AKAP14 A-kinase anchor protein 14, Homo sapiens

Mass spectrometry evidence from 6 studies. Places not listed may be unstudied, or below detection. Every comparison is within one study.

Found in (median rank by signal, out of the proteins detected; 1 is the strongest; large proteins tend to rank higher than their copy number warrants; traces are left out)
sperm: #2000 of 5000 (4 studies, 1300 to 2900)
iPSC-derived cardiomyocytes: #3500 of 6000 (1 study)

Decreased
day 120 vs day 40 in hSYN1::dTomato+ neurons [hSYN1::dTomato-positive cells FACS-sorted from telencephalic organoids grown from human H9 dual reporter stem cells]: 1.8x (n=3)